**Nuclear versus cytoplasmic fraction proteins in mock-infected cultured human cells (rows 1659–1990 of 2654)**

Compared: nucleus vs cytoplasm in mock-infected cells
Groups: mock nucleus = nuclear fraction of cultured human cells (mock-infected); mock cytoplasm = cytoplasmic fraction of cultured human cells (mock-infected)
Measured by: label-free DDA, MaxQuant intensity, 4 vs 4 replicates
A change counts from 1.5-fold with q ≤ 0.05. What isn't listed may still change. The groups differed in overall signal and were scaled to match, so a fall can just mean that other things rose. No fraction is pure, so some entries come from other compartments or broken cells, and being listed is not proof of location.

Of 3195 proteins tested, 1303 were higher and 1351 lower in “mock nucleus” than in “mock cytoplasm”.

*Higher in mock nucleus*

| symbol | fold change | consistent replicates | q |
| --- | --- | --- | --- |
| MTA3 | 7.3-fold | 4/4 | 3e-06 |
| DDX3X/DDX3Y | 7.3-fold | 4/4 | 1e-08 |
| BANF1 | 7.3-fold | 4/4 | 3e-07 |
| CDC42BPG | 7.2-fold | 4/4 | 0.004 |
| CDC73 | 7.2-fold | 4/4 | 2e-06 |
| PPP1CA | 7.2-fold | 4/4 | 8e-08 |
| RBM8A | 7.2-fold | 4/4 | 2e-07 |
| TJP2 | 7.2-fold | 4/4 | 7e-06 |
| MAGOHB | 7.2-fold | 4/4 | 4e-08 |
| FAM120A | 7.1-fold | 4/4 | 1e-06 |
| NFYB | 7.1-fold | 4/4 | 1e-05 |
| MAZ | 7.1-fold | 4/4 | 3e-05 |
| PUF60 | 7.1-fold | 4/4 | 3e-07 |
| PPIL4 | 7-fold | 4/4 | 1e-06 |
| CTR9 | 7-fold | 4/4 | 3e-05 |
| SMC3 | 7-fold | 4/4 | 1e-08 |
| RAD51 | 7-fold | 4/4 | 6e-05 |
| HNRNPLL | 7-fold | 4/4 | 1e-05 |
| CPSF6 | 7-fold | 4/4 | 9e-07 |
| INTS13 | 7-fold | 4/4 | 0.0003 |
| ERCC2 | 6.9-fold | 4/4 | 0.002 |
| GATAD2A | 6.9-fold | 4/4 | 3e-07 |
| CELF2 | 6.9-fold | 4/4 | 1e-05 |
| SH3BGRL3 | 6.9-fold | 2/2 | 0.002 |
| RBM42 | 6.9-fold | 4/4 | 3e-07 |
| BAK1 | 6.9-fold | 4/4 | 0.0001 |
| API5 | 6.8-fold | 4/4 | 7e-07 |
| MICU1 | 6.7-fold | 4/4 | 3e-05 |
| SUN2 | 6.7-fold | 4/4 | 0.002 |
| CHLSN | 6.7-fold | 4/4 | 9e-07 |
| PLK1 | 6.7-fold | 4/4 | 0.0002 |
| MGST3 | 6.7-fold | 4/4 | 0.0003 |
| PRC1 | 6.6-fold | 4/4 | 2e-06 |
| PIK3R2/PIK3R1/PIK3R3 | 6.6-fold | 4/4 | 0.0004 |
| DLG1 | 6.5-fold | 4/4 | 5e-06 |
| NUP58 | 6.5-fold | 4/4 | 4e-05 |
| CAVIN1 | 6.5-fold | 4/4 | 0.01 |
| SMC1B | 6.4-fold | 2/2 | 0.01 |
| MED1 | 6.4-fold | 3/3 | 0.002 |
| FXR2 | 6.4-fold | 4/4 | 6e-06 |
| EPB41L2 | 6.4-fold | 4/4 | 5e-07 |
| C2orf49 | 6.4-fold | 4/4 | 0.0003 |
| SRRM2 | 6.4-fold | 4/4 | 2e-08 |
| FMR1 | 6.3-fold | 4/4 | 4e-06 |
| CORO1C | 6.3-fold | 4/4 | 2e-05 |
| TSPYL1 | 6.3-fold | 4/4 | 0.002 |
| ZNF629 | 6.3-fold | 4/4 | 0.009 |
| AAAS | 6.2-fold | 4/4 | 9e-08 |
| ZC3H7B | 6.2-fold | 4/4 | 0.006 |
| SRP14 | 6.2-fold | 4/4 | 5e-08 |
| LARP7 | 6.2-fold | 4/4 | 7e-07 |
| HELLS | 6.2-fold | 4/4 | 1e-06 |
| TAF6 | 6.1-fold | 4/4 | 0.0004 |
| RPS27A/UBA52/UBB/… | 6.1-fold | 4/4 | 3e-07 |
| PPP1CB | 6.1-fold | 4/4 | 6e-07 |
| YY1 | 6.1-fold | 4/4 | 3e-06 |
| NOM1 | 6.1-fold | 4/4 | 0.0003 |
| MRTO4 | 6-fold | 4/4 | 1e-07 |
| BCL7C | 6-fold | 4/4 | 7e-05 |
| CCNT1 | 5.9-fold | 4/4 | 9e-06 |
| PRPF38B | 5.9-fold | 4/4 | 0.002 |
| SRSF11 | 5.8-fold | 4/4 | 1e-07 |
| CDC26 | 5.8-fold | 4/4 | 0.0001 |
| ATP6V0A1 | 5.8-fold | 4/4 | 7e-06 |
| GRWD1 | 5.7-fold | 4/4 | 2e-07 |
| ARRB2 | 5.7-fold | 4/4 | 7e-06 |
| SPATS2 | 5.7-fold | 4/4 | 8e-05 |
| SYNE2 | 5.6-fold | 4/4 | 0.0006 |
| RAI14 | 5.6-fold | 4/4 | 1e-05 |
| PWP1 | 5.6-fold | 4/4 | 1e-06 |
| CELF1 | 5.5-fold | 4/4 | 8e-07 |
| DNAJC11 | 5.5-fold | 4/4 | 8e-05 |
| TRMT1L | 5.5-fold | 4/4 | 3e-06 |
| PTDSS1 | 5.5-fold | 2/2 | 0.004 |
| SAMM50 | 5.4-fold | 4/4 | 0.0002 |
| ANXA7 | 5.4-fold | 4/4 | 6e-05 |
| PCF11 | 5.4-fold | 4/4 | 0.0001 |
| SAP30BP | 5.4-fold | 4/4 | 7e-05 |
| GTF3C5 | 5.4-fold | 4/4 | 2e-05 |
| WDR89 | 5.3-fold | 4/4 | 0.0002 |
| IMMT | 5.3-fold | 4/4 | 2e-06 |
| CGGBP1 | 5.2-fold | 4/4 | 0.0004 |
| VDAC1 | 5.2-fold | 4/4 | 6e-07 |
| CACTIN | 5.2-fold | 4/4 | 4e-05 |
| NDUFS7 | 5.2-fold | 4/4 | 0.0006 |
| PALS2 | 5.1-fold | 4/4 | 3e-06 |
| PCID2 | 5.1-fold | 4/4 | 5e-05 |
| KTN1 | 5.1-fold | 4/4 | 0.0003 |
| EIF2AK2 | 5.1-fold | 4/4 | 3e-06 |
| AGPAT5 | 5.1-fold | 4/4 | 0.0007 |
| PAXIP1 | 5.1-fold | 2/2 | 0.002 |
| GNA11 | 5-fold | 4/4 | 2e-05 |
| LSM2 | 5-fold | 4/4 | 8e-05 |
| MCM5 | 5-fold | 4/4 | 1e-07 |
| SRPK2 | 5-fold | 4/4 | 1e-05 |
| GTF3C4 | 5-fold | 4/4 | 3e-07 |
| CDC27 | 4.9-fold | 4/4 | 0.0002 |
| WDR82 | 4.9-fold | 4/4 | 3e-05 |
| LAMTOR2 | 4.9-fold | 4/4 | 0.0003 |
| INTS14 | 4.9-fold | 4/4 | 0.0004 |
| CORO1B | 4.9-fold | 4/4 | 0.0006 |
| SUGP1 | 4.9-fold | 4/4 | 0.0004 |
| CTNNA1 | 4.8-fold | 4/4 | 2e-07 |
| POLR1C | 4.8-fold | 4/4 | 2e-06 |
| CTBP1 | 4.8-fold | 4/4 | 3e-05 |
| VDAC3 | 4.8-fold | 4/4 | 1e-05 |
| BYSL | 4.8-fold | 4/4 | 1e-07 |
| LSM3 | 4.7-fold | 4/4 | 8e-07 |
| TIA1 | 4.7-fold | 4/4 | 0.0002 |
| VDAC2 | 4.7-fold | 4/4 | 2e-06 |
| PRCC | 4.7-fold | 4/4 | 7e-06 |
| SRP9 | 4.7-fold | 4/4 | 2e-07 |
| RAP2C | 4.7-fold | 4/4 | 2e-05 |
| SNTB2 | 4.7-fold | 4/4 | 6e-05 |
| CDC42BPA | 4.7-fold | 4/4 | 0.001 |
| LIN7C | 4.7-fold | 4/4 | 0.0002 |
| CSNK1A1 | 4.7-fold | 4/4 | 0.001 |
| RFC3 | 4.7-fold | 4/4 | 1e-05 |
| USP7 | 4.6-fold | 4/4 | 3e-06 |
| CSNK1D | 4.6-fold | 4/4 | 1e-05 |
| INTS7 | 4.6-fold | 4/4 | 0.0005 |
| OCLN | 4.6-fold | 4/4 | 9e-05 |
| KIF2A | 4.6-fold | 4/4 | 2e-06 |
| PWWP2A | 4.6-fold | 4/4 | 0.0002 |
| EIF6 | 4.6-fold | 4/4 | 8e-07 |
| THYN1 | 4.5-fold | 2/2 | 0.0007 |
| PPIH | 4.5-fold | 4/4 | 2e-06 |
| SLC7A5/SLC7A7 | 4.5-fold | 2/2 | 0.001 |
| ZNF207 | 4.5-fold | 4/4 | 1e-06 |
| NDC1 | 4.5-fold | 4/4 | 4e-06 |
| ERI1 | 4.5-fold | 4/4 | 0.0001 |
| RPLP1 | 4.5-fold | 4/4 | 0.01 |
| WDR55 | 4.5-fold | 4/4 | 0.0006 |
| TOMM22 | 4.4-fold | 4/4 | 7e-05 |
| DYNLL1 | 4.4-fold | 4/4 | 0.0002 |
| SRC | 4.4-fold | 3/3 | 0.0005 |
| CTBP2 | 4.4-fold | 4/4 | 8e-05 |
| MCM3 | 4.4-fold | 4/4 | 0.0002 |
| TRIM33 | 4.3-fold | 4/4 | 2e-05 |
| CTNND1 | 4.3-fold | 4/4 | 3e-06 |
| SRPK1 | 4.3-fold | 4/4 | 1e-06 |
| MTA2 | 4.3-fold | 4/4 | 3e-07 |
| RPL10A | 4.3-fold | 4/4 | 1e-06 |
| SRI | 4.3-fold | 4/4 | 8e-06 |
| RPL22 | 4.2-fold | 4/4 | 2e-06 |
| CHCHD3 | 4.2-fold | 4/4 | 0.0002 |
| PPIB | 4.2-fold | 4/4 | 2e-07 |
| MORC2 | 4.1-fold | 4/4 | 0.0002 |
| ALKBH5 | 4.1-fold | 4/4 | 0.0003 |
| HADHA | 4.1-fold | 4/4 | 7e-06 |
| IRS4 | 4.1-fold | 4/4 | 2e-07 |
| DICER1 | 4-fold | 4/4 | 2e-05 |
| CADM1 | 4-fold | 4/4 | 8e-06 |
| INO80 | 4-fold | 4/4 | 0.001 |
| PPIL1 | 4-fold | 4/4 | 0.0001 |
| ORC5 | 4-fold | 4/4 | 0.001 |
| RFC4 | 4-fold | 4/4 | 3e-05 |
| EWSR1 | 4-fold | 4/4 | 1e-06 |
| SNX9 | 4-fold | 4/4 | 0.0001 |
| COX15 | 4-fold | 4/4 | 0.0005 |
| HDAC1 | 3.9-fold | 4/4 | 3e-07 |
| MCM2 | 3.9-fold | 4/4 | 4e-07 |
| DNMT1 | 3.9-fold | 4/4 | 6e-07 |
| RTTN | 3.9-fold | 4/4 | 4e-05 |
| BUD23 | 3.9-fold | 4/4 | 6e-05 |
| UTRN | 3.9-fold | 4/4 | 0.007 |

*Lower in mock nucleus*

| gene name | fold change | consistent replicates | q |
| --- | --- | --- | --- |
| AP1M1 | 4.7-fold | 4/4 | 0.001 |
| TACC3 | 4.7-fold | 2/2 | 0.0009 |
| NUDT5 | 4.7-fold | 4/4 | 2e-06 |
| ARPP19 | 4.6-fold | 3/3 | 0.0001 |
| TUBB | 4.6-fold | 4/4 | 5e-06 |
| TWF2 | 4.6-fold | 4/4 | 0.003 |
| CLPTM1 | 4.6-fold | 2/2 | 0.02 |
| AKR1B1 | 4.6-fold | 4/4 | 8e-05 |
| RAB18 | 4.6-fold | 4/4 | 7e-06 |
| CPT2 | 4.6-fold | 4/4 | 0.0009 |
| PGK1 | 4.6-fold | 4/4 | 2e-06 |
| DPM1 | 4.6-fold | 3/3 | 0.0004 |
| HSP90AA1 | 4.6-fold | 4/4 | 5e-08 |
| TXNDC17 | 4.6-fold | 4/4 | 1e-05 |
| STXBP3 | 4.6-fold | 4/4 | 0.001 |
| ATP2A2 | 4.6-fold | 4/4 | 9e-07 |
| COPB1 | 4.6-fold | 4/4 | 2e-05 |
| EFL1 | 4.6-fold | 2/2 | 0.03 |
| AIP | 4.6-fold | 4/4 | 2e-06 |
| UBR5 | 4.6-fold | 4/4 | 0.0001 |
| ALDH16A1 | 4.6-fold | 3/3 | 0.0002 |
| MTHFD1L | 4.5-fold | 4/4 | 2e-05 |
| GLUD1/GLUD2 | 4.5-fold | 4/4 | 1e-06 |
| ANP32E | 4.5-fold | 4/4 | 1e-05 |
| PDLIM5 | 4.5-fold | 4/4 | 3e-05 |
| HSPA4 | 4.5-fold | 4/4 | 1e-07 |
| ATXN10 | 4.5-fold | 4/4 | 2e-05 |
| NME2 | 4.5-fold | 4/4 | 1e-07 |
| ALDH3A2 | 4.5-fold | 4/4 | 0.001 |
| HSPA4L | 4.5-fold | 4/4 | 5e-06 |
| TXN | 4.5-fold | 4/4 | 8e-07 |
| TBRG4 | 4.5-fold | 4/4 | 0.01 |
| UBA2 | 4.5-fold | 4/4 | 2e-05 |
| SEC16A | 4.4-fold | 4/4 | 0.0002 |
| GCLM | 4.4-fold | 2/2 | 0.0002 |
| MYH9 | 4.4-fold | 4/4 | 7e-07 |
| RTF1 | 4.4-fold | 2/2 | 0.02 |
| USP14 | 4.4-fold | 4/4 | 2e-06 |
| NUTF2 | 4.4-fold | 4/4 | 2e-05 |
| TSNAX | 4.4-fold | 4/4 | 4e-06 |
| CUL5 | 4.4-fold | 3/3 | 0.02 |
| OLA1 | 4.4-fold | 4/4 | 2e-05 |
| SCFD1 | 4.4-fold | 4/4 | 0.002 |
| ASB6 | 4.3-fold | 4/4 | 0.0001 |
| ALDOC | 4.3-fold | 4/4 | 4e-06 |
| PRDX4 | 4.3-fold | 4/4 | 3e-06 |
| ASS1 | 4.3-fold | 3/3 | 0.002 |
| PSMD14 | 4.3-fold | 4/4 | 2e-05 |
| STK26/STK24 | 4.3-fold | 4/4 | 4e-05 |
| CDC37 | 4.3-fold | 4/4 | 3e-05 |
| COPZ1 | 4.3-fold | 4/4 | 0.003 |
| HAT1 | 4.3-fold | 4/4 | 0.0002 |
| CFDP1 | 4.3-fold | 4/4 | 0.001 |
| EMC1 | 4.3-fold | 4/4 | 4e-05 |
| PSMD12 | 4.3-fold | 4/4 | 4e-06 |
| CUL2 | 4.3-fold | 4/4 | 0.0004 |
| ACADM | 4.3-fold | 4/4 | 0.0009 |
| NENF | 4.3-fold | 4/4 | 2e-05 |
| TAGLN2 | 4.3-fold | 4/4 | 7e-06 |
| RPS6KA1 | 4.3-fold | 4/4 | 0.0003 |
| HLA-B | 4.3-fold | 3/3 | 0.001 |
| HSD17B4 | 4.3-fold | 4/4 | 6e-06 |
| MRPL3 | 4.2-fold | 4/4 | 0.003 |
| PSMD1 | 4.2-fold | 4/4 | 4e-06 |
| POLDIP2 | 4.2-fold | 4/4 | 1e-05 |
| PGRMC1 | 4.2-fold | 4/4 | 7e-05 |
| ATP6V1C1 | 4.2-fold | 4/4 | 0.0002 |
| PSMC2 | 4.2-fold | 4/4 | 5e-06 |
| CCT7 | 4.2-fold | 4/4 | 6e-07 |
| LAMP2 | 4.2-fold | 4/4 | 0.0001 |
| KCTD12 | 4.2-fold | 4/4 | 0.0008 |
| PAPOLA | 4.2-fold | 4/4 | 0.0005 |
| DHCR7 | 4.2-fold | 4/4 | 0.002 |
| DIP2B | 4.2-fold | 3/3 | 0.002 |
| GORASP2 | 4.2-fold | 3/3 | 0.0004 |
| LYRM7 | 4.1-fold | 4/4 | 0.0005 |
| PPID | 4.1-fold | 4/4 | 0.0003 |
| LANCL1 | 4.1-fold | 3/3 | 0.0009 |
| ENAH | 4.1-fold | 4/4 | 9e-06 |
| PTRH2 | 4.1-fold | 4/4 | 0.0004 |
| GNPNAT1 | 4.1-fold | 4/4 | 0.003 |
| PPP2R5A | 4.1-fold | 3/3 | 0.01 |
| NCAPG | 4.1-fold | 4/4 | 0.0004 |
| REEP5 | 4.1-fold | 4/4 | 0.0007 |
| POLA1 | 4.1-fold | 4/4 | 0.0002 |
| PSMG3 | 4.1-fold | 4/4 | 0.006 |
| CHMP5 | 4.1-fold | 4/4 | 0.0008 |
| PPP1R7 | 4-fold | 4/4 | 0.01 |
| PRDX3 | 4-fold | 4/4 | 7e-06 |
| NCAPH | 4-fold | 4/4 | 0.001 |
| SAR1B | 4-fold | 4/4 | 0.0007 |
| PAPSS2 | 4-fold | 2/2 | 0.002 |
| DDAH1 | 4-fold | 4/4 | 0.01 |
| LRRFIP1 | 4-fold | 4/4 | 0.002 |
| TUBA1B/TUBA4A | 4-fold | 4/4 | 7e-08 |
| CUL1 | 4-fold | 4/4 | 2e-05 |
| ATP6V1D | 4-fold | 4/4 | 0.0007 |
| HSP90AB1 | 4-fold | 4/4 | 5e-07 |
| SOAT1 | 4-fold | 4/4 | 0.0003 |
| CCT8 | 4-fold | 4/4 | 2e-07 |
| PSME3 | 4-fold | 4/4 | 6e-06 |
| CDKN2A | 4-fold | 4/4 | 3e-05 |
| CD2AP | 4-fold | 4/4 | 0.0001 |
| APLP2 | 4-fold | 4/4 | 0.003 |
| PFN1 | 4-fold | 4/4 | 3e-07 |
| EEF1A2 | 4-fold | 4/4 | 0.007 |
| RNASEH2B | 4-fold | 4/4 | 0.0001 |
| CCT5 | 4-fold | 4/4 | 3e-06 |
| ARCN1 | 3.9-fold | 4/4 | 1e-06 |
| PCMT1 | 3.9-fold | 4/4 | 1e-05 |
| COX6B1 | 3.9-fold | 4/4 | 0.0001 |
| ATP1A1 | 3.9-fold | 4/4 | 2e-07 |
| CCT2 | 3.9-fold | 4/4 | 4e-07 |
| PPP4R2 | 3.9-fold | 2/2 | 0.005 |
| HYPK | 3.9-fold | 4/4 | 0.0003 |
| PDLIM1 | 3.9-fold | 4/4 | 9e-05 |
| RRM2 | 3.8-fold | 4/4 | 1e-05 |
| EZR | 3.8-fold | 4/4 | 3e-05 |
| ATP5F1A | 3.8-fold | 4/4 | 4e-06 |
| PTK7 | 3.8-fold | 4/4 | 6e-05 |
| SLC7A1 | 3.8-fold | 2/2 | 0.002 |
| SCAMP2 | 3.8-fold | 4/4 | 0.001 |
| MRPL44 | 3.8-fold | 4/4 | 0.0002 |
| SMAP | 3.8-fold | 4/4 | 0.0004 |
| CBR1 | 3.8-fold | 4/4 | 1e-06 |
| CCT4 | 3.8-fold | 4/4 | 7e-07 |
| ARF1/ARF3 | 3.8-fold | 4/4 | 2e-06 |
| FKBP1A | 3.7-fold | 4/4 | 1e-06 |
| ARIH1 | 3.7-fold | 3/3 | 0.002 |
| UBA3 | 3.7-fold | 4/4 | 0.0004 |
| PSMB2 | 3.7-fold | 4/4 | 5e-06 |
| RER1 | 3.7-fold | 3/3 | 0.002 |
| NECAP2 | 3.7-fold | 4/4 | 0.002 |
| PDCD6IP | 3.7-fold | 4/4 | 5e-06 |
| MCRIP1 | 3.7-fold | 4/4 | 0.002 |
| AP3D1 | 3.7-fold | 4/4 | 1e-05 |
| DNAJC1 | 3.7-fold | 3/3 | 0.01 |
| PSMC3 | 3.7-fold | 4/4 | 5e-06 |
| ACTR1A | 3.7-fold | 4/4 | 1e-05 |
| PIN4 | 3.6-fold | 4/4 | 0.0002 |
| UBE2S | 3.6-fold | 4/4 | 0.0006 |
| SEC22B | 3.6-fold | 4/4 | 6e-06 |
| LSM1 | 3.6-fold | 4/4 | 0.002 |
| MAPK1 | 3.6-fold | 4/4 | 0.001 |
| TECR | 3.6-fold | 4/4 | 2e-05 |
| PTP4A2/PTP4A1 | 3.6-fold | 4/4 | 0.001 |
| HSPD1 | 3.6-fold | 4/4 | 1e-06 |
| SRP54 | 3.6-fold | 4/4 | 3e-05 |
| DDX19A/DDX19B | 3.6-fold | 4/4 | 0.0002 |
| HAGH | 3.6-fold | 3/3 | 0.0003 |
| CRKL | 3.6-fold | 4/4 | 4e-05 |
| SORT1 | 3.6-fold | 3/3 | 0.0007 |
| GID8 | 3.6-fold | 3/3 | 0.001 |
| MRPL4 | 3.6-fold | 4/4 | 0.003 |
| ACTR1B | 3.5-fold | 2/2 | 0.001 |
| PDHA1 | 3.5-fold | 4/4 | 0.002 |
| CACYBP | 3.5-fold | 4/4 | 1e-06 |
| STRN3 | 3.5-fold | 4/4 | 0.009 |
| KLC2 | 3.5-fold | 4/4 | 0.0009 |
| NUCKS1 | 3.5-fold | 4/4 | 2e-06 |
| CTSD | 3.5-fold | 4/4 | 2e-05 |
| RO60 | 3.5-fold | 4/4 | 5e-05 |
| PFN2 | 3.5-fold | 4/4 | 5e-05 |
| IRF2BP2 | 3.5-fold | 4/4 | 0.003 |
| EEF1B2 | 3.5-fold | 4/4 | 1e-05 |
| RNASEH2A | 3.5-fold | 2/2 | 0.001 |